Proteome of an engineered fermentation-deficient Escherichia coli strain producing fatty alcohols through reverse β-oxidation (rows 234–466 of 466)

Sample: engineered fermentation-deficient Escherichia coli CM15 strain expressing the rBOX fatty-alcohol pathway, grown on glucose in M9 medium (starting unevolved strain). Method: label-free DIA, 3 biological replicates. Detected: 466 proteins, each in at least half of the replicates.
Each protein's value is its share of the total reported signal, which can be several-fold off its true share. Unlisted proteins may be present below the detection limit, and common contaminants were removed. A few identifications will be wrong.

metQ (D-methionine-binding lipoprotein MetQ) [P28635]: 0.036%
leuS (Leucine--tRNA ligase) [P07813]: 0.035%
mtnN (5'-methylthioadenosine/S-adenosylhomocysteine nucleosidase) [P0AF12]: 0.034%
rpsR (Small ribosomal subunit protein bS18) [P0A7T7]: 0.034%
purT (Formate-dependent phosphoribosylglycinamide formyltransferase) [P33221]: 0.034%
glnS (Glutamine--tRNA ligase) [P00962]: 0.034%
thrS (Threonine--tRNA ligase) [P0A8M3]: 0.034%
lrp (Leucine-responsive regulatory protein) [P0ACJ0]: 0.033%
yfcZ (UPF0381 protein YfcZ) [P0AD33]: 0.033%
nuoC (NADH-quinone oxidoreductase subunit C/D) [P33599]: 0.033%
rpsO (Small ribosomal subunit protein uS15) [P0ADZ4]: 0.033%
slyD (FKBP-type peptidyl-prolyl cis-trans isomerase SlyD) [P0A9K9]: 0.033%
valS (Valine--tRNA ligase) [P07118]: 0.033%
zapG (Z-ring associated protein G) [P0ADW3]: 0.033%, detected in 2 of 3
hdhA (7alpha-hydroxysteroid dehydrogenase) [P0AET8]: 0.032%
aldA (Lactaldehyde dehydrogenase) [P25553]: 0.032%
uspE (Universal stress protein E) [P0AAC0]: 0.032%
pyrI (Aspartate carbamoyltransferase regulatory chain) [P0A7F3]: 0.032%
argS (Arginine--tRNA ligase) [P11875]: 0.031%
selD (Selenide, water dikinase) [P16456]: 0.031%
sucD (Succinate--CoA ligase [ADP-forming] subunit alpha) [P0AGE9]: 0.031%
ybfF (Esterase YbfF) [P75736]: 0.031%
rplV (Large ribosomal subunit protein uL22) [P61175]: 0.031%
phoP (Transcriptional regulatory protein PhoP) [P23836]: 0.031%
pyrG (CTP synthase) [P0A7E5]: 0.03%
dnaJ (Chaperone protein DnaJ) [P08622]: 0.03%
cdd (Cytidine deaminase) [P0ABF6]: 0.029%
rpsS (Small ribosomal subunit protein uS19) [P0A7U3]: 0.029%
ssb (Single-stranded DNA-binding protein) [P0AGE0]: 0.029%
cspA/cspG (Cold shock protein CspA) [P0A9X9]: 0.029%
atpG (ATP synthase gamma chain) [P0ABA6]: 0.029%
galF (UTP--glucose-1-phosphate uridylyltransferase) [P0AAB6]: 0.028%
acuI (Probable acrylyl-CoA reductase AcuI) [P26646]: 0.027%
hisS (Histidine--tRNA ligase) [P60906]: 0.027%
nfsB (Oxygen-insensitive NAD(P)H nitroreductase) [P38489]: 0.026%
pyrB (Aspartate carbamoyltransferase catalytic subunit) [P0A786]: 0.026%
ybiB (Uncharacterized protein YbiB) [P30177]: 0.026%
tcyJ (L-cystine-binding protein TcyJ) [P0AEM9]: 0.026%
glk (Glucokinase) [P0A6V8]: 0.026%
lon (Lon protease) [P0A9M0]: 0.024%
nuoG (NADH-quinone oxidoreductase subunit G) [P33602]: 0.024%
rpsL (Small ribosomal subunit protein uS12) [P0A7S3]: 0.024%
mdoG (Glucans biosynthesis protein G) [P33136]: 0.024%
rpsU (Small ribosomal subunit protein bS21) [P68679]: 0.024%
ispG (4-hydroxy-3-methylbut-2-en-1-yl diphosphate synthase (flavodoxin)) [P62620]: 0.024%
yajQ (Nucleotide-binding protein YajQ) [P0A8E7]: 0.023%
pyrC (Dihydroorotase) [P05020]: 0.022%
rpmC (Large ribosomal subunit protein uL29) [P0A7M6]: 0.022%
acnA (Aconitate hydratase A) [P25516]: 0.022%
pfkB (ATP-dependent 6-phosphofructokinase isozyme 2) [P06999]: 0.022%
accA (Acetyl-coenzyme A carboxylase carboxyl transferase subunit alpha) [P0ABD5]: 0.021%
can (Carbonic anhydrase 2) [P61517]: 0.021%, detected in 2 of 3
purH (Bifunctional purine biosynthesis protein PurH) [P15639]: 0.021%
ribE (6,7-dimethyl-8-ribityllumazine synthase) [P61714]: 0.021%
rpsQ (Small ribosomal subunit protein uS17) [P0AG63]: 0.021%
typA (GTP-binding protein TypA/BipA) [P32132]: 0.021%
gloC (Hydroxyacylglutathione hydrolase GloC) [P75849]: 0.021%
pepT (Peptidase T) [P29745]: 0.02%
galM (Aldose 1-epimerase) [P0A9C3]: 0.02%
gadC (Glutamate/gamma-aminobutyrate antiporter) [P63235]: 0.02%
accD (Acetyl-coenzyme A carboxylase carboxyl transferase subunit beta) [P0A9Q5]: 0.02%
acrB (Multidrug efflux pump subunit AcrB) [P31224]: 0.02%
purM (Phosphoribosylformylglycinamidine cyclo-ligase) [P08178]: 0.02%
cysH (Phosphoadenosine 5'-phosphosulfate reductase) [P17854]: 0.02%
cspE (Cold shock-like protein CspE) [P0A972]: 0.02%
gadB (Glutamate decarboxylase beta) [P69910]: 0.02%, detected in 2 of 3
fklB (FKBP-type 22 kDa peptidyl-prolyl cis-trans isomerase) [P0A9L3]: 0.019%
dmsB (Anaerobic dimethyl sulfoxide reductase chain B) [P18776]: 0.019%
cpxR (Transcriptional regulatory protein CpxR) [P0AE88]: 0.019%
slyB (Outer membrane lipoprotein SlyB) [P0A905]: 0.019%
pgm (Phosphoglucomutase) [P36938]: 0.019%
rpoZ (DNA-directed RNA polymerase subunit omega) [P0A800]: 0.019%
osmE (Osmotically-inducible putative lipoprotein OsmE) [P0ADB1]: 0.019%
yajC (Sec translocon accessory complex subunit YajC) [P0ADZ7]: 0.019%
murE (UDP-N-acetylmuramoyl-L-alanyl-D-glutamate--2,6-diaminopimelate ligase) [P22188]: 0.018%
hflC (Modulator of FtsH protease HflC) [P0ABC3]: 0.018%
secD (Protein translocase subunit SecD) [P0AG90]: 0.018%, detected in 2 of 3
ybaY (Uncharacterized lipoprotein YbaY) [P77717]: 0.018%
pal (Peptidoglycan-associated lipoprotein) [P0A912]: 0.018%
ilvB (Acetolactate synthase isozyme 1 large subunit) [P08142]: 0.018%, detected in 2 of 3
hflK (Modulator of FtsH protease HflK) [P0ABC7]: 0.018%, detected in 2 of 3
ybeZ (PhoH-like protein) [P0A9K3]: 0.018%
pyrH (Uridylate kinase) [P0A7E9]: 0.018%, detected in 2 of 3
ydjA (Putative NAD(P)H nitroreductase YdjA) [P0ACY1]: 0.018%, detected in 2 of 3
pheS (Phenylalanine--tRNA ligase alpha subunit) [P08312]: 0.018%
secB (Protein-export protein SecB) [P0AG86]: 0.018%
lpp (Major outer membrane lipoprotein Lpp) [P69776]: 0.017%
infA (Translation initiation factor IF-1) [P69222]: 0.017%
ygiN (Probable quinol monooxygenase YgiN) [P0ADU2]: 0.017%
sucA (2-oxoglutarate dehydrogenase E1 component) [P0AFG3]: 0.017%
yebC (Probable transcriptional regulatory protein YebC) [P0A8A0]: 0.017%
atpF (ATP synthase subunit b) [P0ABA0]: 0.017%
rodZ (Cytoskeleton protein RodZ) [P27434]: 0.016%, detected in 2 of 3
kdsA (2-dehydro-3-deoxyphosphooctonate aldolase) [P0A715]: 0.016%
yeaD (Putative glucose-6-phosphate 1-epimerase) [P39173]: 0.016%
clpX (ATP-dependent Clp protease ATP-binding subunit ClpX) [P0A6H1]: 0.016%
ilvG (Acetolactate synthase isozyme 2 large subunit) [P00892]: 0.016%
atpH (ATP synthase subunit delta) [P0ABA4]: 0.016%, detected in 2 of 3
dksA (RNA polymerase-binding transcription factor DksA) [P0ABS1]: 0.016%
ybeD (UPF0250 protein YbeD) [P0A8J4]: 0.016%, detected in 2 of 3
hisG (ATP phosphoribosyltransferase) [P60757]: 0.016%
usg (USG-1 protein) [P08390]: 0.016%, detected in 2 of 3
purR (HTH-type transcriptional repressor PurR) [P0ACP7]: 0.016%
yqhD (NADPH-dependent aldehyde reductase YqhD) [Q46856]: 0.015%
yihD (Protein YihD) [P0ADP9]: 0.015%
pepQ (Xaa-Pro dipeptidase) [P21165]: 0.015%
clpA (ATP-dependent Clp protease ATP-binding subunit ClpA) [P0ABH9]: 0.015%, detected in 2 of 3
psd (Phosphatidylserine decarboxylase proenzyme) [P0A8K1]: 0.015%
gatZ (D-tagatose-1,6-bisphosphate aldolase subunit GatZ) [P0C8J8]: 0.015%
rpsN (Small ribosomal subunit protein uS14) [P0AG59]: 0.015%
mrp (Iron-sulfur cluster carrier protein) [P0AF08]: 0.015%
lacZ (Beta-galactosidase) [P00722]: 0.015%
pncB (Nicotinate phosphoribosyltransferase) [P18133]: 0.014%
manA (Mannose-6-phosphate isomerase) [P00946]: 0.014%
glyQ (Glycine--tRNA ligase alpha subunit) [P00960]: 0.014%
pgi (Glucose-6-phosphate isomerase) [P0A6T1]: 0.014%
ahpF (Alkyl hydroperoxide reductase subunit F) [P35340]: 0.014%, detected in 2 of 3
ribC (Riboflavin synthase) [P0AFU8]: 0.014%
leuB (3-isopropylmalate dehydrogenase) [P30125]: 0.013%
ompX (Outer membrane protein X) [P0A917]: 0.013%, detected in 2 of 3
ddlA (D-alanine--D-alanine ligase A) [P0A6J8]: 0.013%
ilvE (Branched-chain-amino-acid aminotransferase) [P0AB80]: 0.013%
nusG (Transcription termination/antitermination protein NusG) [P0AFG0]: 0.013%, detected in 2 of 3
cbpA (Curved DNA-binding protein) [P36659]: 0.013%
proA (Gamma-glutamyl phosphate reductase) [P07004]: 0.013%
metF (5,10-methylenetetrahydrofolate reductase) [P0AEZ1]: 0.013%
hslO (33 kDa chaperonin) [P0A6Y5]: 0.013%
dolP (Outer membrane lipoprotein DolP) [P64596]: 0.013%
argB (Acetylglutamate kinase) [P0A6C8]: 0.013%
elaB (Protein ElaB) [P0AEH5]: 0.012%
ybhC (Putative acyl-CoA thioester hydrolase YbhC) [P46130]: 0.012%
hisD (Histidinol dehydrogenase) [P06988]: 0.012%
lipA (Lipoyl synthase) [P60716]: 0.012%
cnoX (Chaperedoxin) [P77395]: 0.011%
accC (Biotin carboxylase) [P24182]: 0.011%
hslV (ATP-dependent protease subunit HslV) [P0A7B8]: 0.011%
ihfB (Integration host factor subunit beta) [P0A6Y1]: 0.011%
bglA (6-phospho-beta-glucosidase BglA) [Q46829]: 0.011%
deoD (Purine nucleoside phosphorylase DeoD-type) [P0ABP8]: 0.011%, detected in 2 of 3
rraA (Regulator of ribonuclease activity A) [P0A8R0]: 0.011%, detected in 2 of 3
ppsA (Phosphoenolpyruvate synthase) [P23538]: 0.011%
rpoD (RNA polymerase sigma factor RpoD) [P00579]: 0.011%, detected in 2 of 3
galU (UTP--glucose-1-phosphate uridylyltransferase) [P0AEP3]: 0.011%, detected in 2 of 3
gltD (Glutamate synthase [NADPH] small chain) [P09832]: 0.011%, detected in 2 of 3
glmM (Phosphoglucosamine mutase) [P31120]: 0.011%, detected in 2 of 3
cydA (Cytochrome bd-I ubiquinol oxidase subunit 1) [P0ABJ9]: 0.01%, detected in 2 of 3
ffh (Signal recognition particle protein) [P0AGD7]: 0.01%, detected in 2 of 3
glnH (Glutamine-binding periplasmic protein) [P0AEQ3]: 0.01%
pflA (Pyruvate formate-lyase 1-activating enzyme) [P0A9N4]: 0.01%
rsmH (Ribosomal RNA small subunit methyltransferase H) [P60390]: 0.01%
sseA (3-mercaptopyruvate sulfurtransferase) [P31142]: 0.01%, detected in 2 of 3
artI (Putative ABC transporter arginine-binding protein 2) [P30859]: 0.01%, detected in 2 of 3
metC (Cystathionine beta-lyase MetC) [P06721]: 0.0099%
yqgE (UPF0301 protein YqgE) [P0A8W5]: 0.0098%, detected in 2 of 3
bamB (Outer membrane protein assembly factor BamB) [P77774]: 0.0097%
hemB (Delta-aminolevulinic acid dehydratase) [P0ACB2]: 0.0096%, detected in 2 of 3
ynfG (Probable anaerobic dimethyl sulfoxide reductase chain YnfG) [P0AAJ1]: 0.0096%
osmY (Osmotically-inducible protein Y) [P0AFH8]: 0.0095%
oppB (Oligopeptide transport system permease protein OppB) [P0AFH2]: 0.0094%, detected in 2 of 3
trxB (Thioredoxin reductase) [P0A9P4]: 0.0093%
yggX (Probable Fe(2+)-trafficking protein) [P0A8P3]: 0.0092%
accB (Biotin carboxyl carrier protein of acetyl-CoA carboxylase) [P0ABD8]: 0.0092%
uspD (Universal stress protein D) [P0AAB8]: 0.0091%, detected in 2 of 3
pgl (6-phosphogluconolactonase) [P52697]: 0.0088%, detected in 2 of 3
yaeH (UPF0325 protein YaeH) [P62768]: 0.0088%
atpC (ATP synthase epsilon chain) [P0A6E6]: 0.0087%
metAS (Homoserine O-succinyltransferase) [P07623]: 0.0086%, detected in 2 of 3
gshB (Glutathione synthetase) [P04425]: 0.0085%, detected in 2 of 3
yeeZ (Protein YeeZ) [P0AD12]: 0.0085%, detected in 2 of 3
rfbA (Glucose-1-phosphate thymidylyltransferase 1) [P37744]: 0.0084%, detected in 2 of 3
metH (Methionine synthase) [P13009]: 0.0083%, detected in 2 of 3
nuoF (NADH-quinone oxidoreductase subunit F) [P31979]: 0.0083%, detected in 2 of 3
dld (Quinone-dependent D-lactate dehydrogenase) [P06149]: 0.0083%, detected in 2 of 3
asnB (Asparagine synthetase B [glutamine-hydrolyzing]) [P22106]: 0.008%
panB (3-methyl-2-oxobutanoate hydroxymethyltransferase) [P31057]: 0.0079%
pckA (Phosphoenolpyruvate carboxykinase (ATP)) [P22259]: 0.0078%, detected in 2 of 3
tyrB (Aromatic-amino-acid aminotransferase) [P04693]: 0.0077%, detected in 2 of 3
nfuA (Fe/S biogenesis protein NfuA) [P63020]: 0.0077%
ompT (Protease 7) [P09169]: 0.0074%
bamD (Outer membrane protein assembly factor BamD) [P0AC02]: 0.0074%, detected in 2 of 3
yajG (Uncharacterized lipoprotein YajG) [P0ADA5]: 0.0073%
bamA (Outer membrane protein assembly factor BamA) [P0A940]: 0.0072%
gatA (PTS system galactitol-specific EIIA component) [P69828]: 0.0072%
hisB (Histidine biosynthesis bifunctional protein HisB) [P06987]: 0.0071%, detected in 2 of 3
polA (DNA polymerase I) [P00582]: 0.0071%
efp (Elongation factor P) [P0A6N4]: 0.007%, detected in 2 of 3
rbfA (30S ribosome-binding factor) [P0A7G2]: 0.0067%
hdeB (Acid stress chaperone HdeB) [P0AET2]: 0.0066%
ybeL (Uncharacterized protein YbeL) [P0AAT9]: 0.0065%, detected in 2 of 3
yahK (Aldehyde reductase YahK) [P75691]: 0.0065%, detected in 2 of 3
qorA (Quinone oxidoreductase 1) [P28304]: 0.0063%, detected in 2 of 3
ybgI (GTP cyclohydrolase 1 type 2 homolog) [P0AFP6]: 0.0062%, detected in 2 of 3
pdxJ (Pyridoxine 5'-phosphate synthase) [P0A794]: 0.0062%
purB (Adenylosuccinate lyase) [P0AB89]: 0.0061%, detected in 2 of 3
yiaF (Uncharacterized protein YiaF) [P0ADK0]: 0.006%, detected in 2 of 3
yccJ (Uncharacterized protein YccJ) [P0AB14]: 0.006%, detected in 2 of 3
sdhB (Succinate dehydrogenase iron-sulfur subunit) [P07014]: 0.0058%, detected in 2 of 3
bcp (Peroxiredoxin Bcp) [P0AE52]: 0.0058%, detected in 2 of 3
ydcL (Uncharacterized lipoprotein YdcL) [P64451]: 0.0057%, detected in 2 of 3
rpmA (Large ribosomal subunit protein bL27) [P0A7L8]: 0.0057%
pdxH (Pyridoxine/pyridoxamine 5'-phosphate oxidase) [P0AFI7]: 0.0054%
msrA (Peptide methionine sulfoxide reductase MsrA) [P0A744]: 0.0053%
mtlD (Mannitol-1-phosphate 5-dehydrogenase) [P09424]: 0.0052%, detected in 2 of 3
ydgH (Protein YdgH) [P76177]: 0.0051%, detected in 2 of 3
gyrB (DNA gyrase subunit B) [P0AES6]: 0.0049%, detected in 2 of 3
miaB (tRNA-2-methylthio-N(6)-dimethylallyladenosine synthase) [P0AEI1]: 0.0047%, detected in 2 of 3
curA (NADPH-dependent curcumin reductase) [P76113]: 0.0046%, detected in 2 of 3
fbp (Fructose-1,6-bisphosphatase class 1) [P0A993]: 0.0045%, detected in 2 of 3
metB (Cystathionine gamma-synthase) [P00935]: 0.0044%, detected in 2 of 3
minE (Cell division topological specificity factor) [P0A734]: 0.0042%, detected in 2 of 3
lrhA (Probable HTH-type transcriptional regulator LrhA) [P36771]: 0.0042%, detected in 2 of 3
hcxB (Hydroxycarboxylate dehydrogenase B) [P30178]: 0.0042%, detected in 2 of 3
mfd (Transcription-repair-coupling factor) [P30958]: 0.0041%
btuE (Thioredoxin/glutathione peroxidase BtuE) [P06610]: 0.0041%, detected in 2 of 3
znuA (High-affinity zinc uptake system protein ZnuA) [P39172]: 0.004%, detected in 2 of 3
rpmE (Large ribosomal subunit protein bL31) [P0A7M9]: 0.0039%
pntA (NAD(P) transhydrogenase subunit alpha) [P07001]: 0.0038%, detected in 2 of 3
smpB (SsrA-binding protein) [P0A832]: 0.0033%, detected in 2 of 3
nuoI (NADH-quinone oxidoreductase subunit I) [P0AFD6]: 0.0033%, detected in 2 of 3
aspA (Aspartate ammonia-lyase) [P0AC38]: 0.0032%, detected in 2 of 3
yeeN (Probable transcriptional regulatory protein YeeN) [P0A8A2]: 0.0031%, detected in 2 of 3
yeaG (Serine/threonine kinase YeaG) [P0ACY3]: 0.0031%, detected in 2 of 3
glnA (Glutamine synthetase) [P0A9C5]: 0.003%, detected in 2 of 3
menB (1,4-dihydroxy-2-naphthoyl-CoA synthase) [P0ABU0]: 0.0029%, detected in 2 of 3
yjdM (Protein YjdM) [P0AFJ1]: 0.0029%, detected in 2 of 3
gcvT (Aminomethyltransferase) [P27248]: 0.0025%, detected in 2 of 3
thiD (Hydroxymethylpyrimidine/phosphomethylpyrimidine kinase) [P76422]: 0.0024%, detected in 2 of 3
udp (Uridine phosphorylase) [P12758]: 0.0022%, detected in 2 of 3
hisJ (Histidine-binding periplasmic protein) [P0AEU0]: 0.0021%, detected in 2 of 3
murA (UDP-N-acetylglucosamine 1-carboxyvinyltransferase) [P0A749]: 0.0018%, detected in 2 of 3
rapZ (RNase adapter protein RapZ) [P0A894]: 0.0017%, detected in 2 of 3
glpB (Anaerobic glycerol-3-phosphate dehydrogenase subunit B) [P13033]: 0.00093%, detected in 2 of 3
ribD (Riboflavin biosynthesis protein RibD) [P25539]: 0.00045%, detected in 2 of 3